== Uncharacterized protein YOR385W (YOR385W), Saccharomyces cerevisiae [Q08909] ==

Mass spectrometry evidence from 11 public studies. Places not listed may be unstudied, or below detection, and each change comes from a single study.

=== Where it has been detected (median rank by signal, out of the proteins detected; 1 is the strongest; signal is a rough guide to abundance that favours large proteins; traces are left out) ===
- cultured cells: rank 2700 of 4100 (6 studies, 1900 to 3100)

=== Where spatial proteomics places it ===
- cytosol: yeast cells

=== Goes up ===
- wild-type Saccharomyces cerevisiae cells grown in SCD medium | tunicamycin (4 h) vs untreated | 12x (n=4)
- wild-type Saccharomyces cerevisiae cells grown in SCD medium | tunicamycin (2 h) vs untreated | 3.3x (n=4)
- wild-type Saccharomyces cerevisiae cells grown in SCD medium | tunicamycin (4 h) vs untreated, in rpn4 deletion cells | 4.2x (n=4)
- Saccharomyces cerevisiae cells | 42 °C for 60 min vs 25 °C, Hsf1-depleted Msn2/4-deleted cells | quantified only in Mutant pellet 42C (n=3)
- Saccharomyces cerevisiae anchor-away strain cells | 42 °C for 30 min vs 25 °C, control strain | 2.5x (n=3)
- Saccharomyces cerevisiae anchor-away strain cells | 42 °C for 30 min vs 25 °C, Hsf1-depleted Msn2/4-deleted cells | 13x (n=3)
- Saccharomyces cerevisiae anchor-away strain cells | Hsf1 depletion with Msn2/Msn4 deletion vs control strain, at 42 °C for 30 min | 5x (n=3)
- whole-cell homogenate of Saccharomyces cerevisiae (strain SSY122) cells grown in SCD medium | 8 mM DTT (2 h) vs untreated | quantified only in DTT (n=3)
- whole-cell homogenate of Saccharomyces cerevisiae (strain SSY122) cells grown in SCD medium | 2 ug/ml tunicamycin (3 h) vs untreated | quantified only in tunicamycin (n=3)
- vacuoles isolated from Saccharomyces cerevisiae cells | vps1 deletion vs wild type | 3.1x (n=3)

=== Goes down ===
- mitochondria isolated from Saccharomyces cerevisiae YPH499 cells | 37 °C vs 23 °C in wild type | 1.6x (n=4)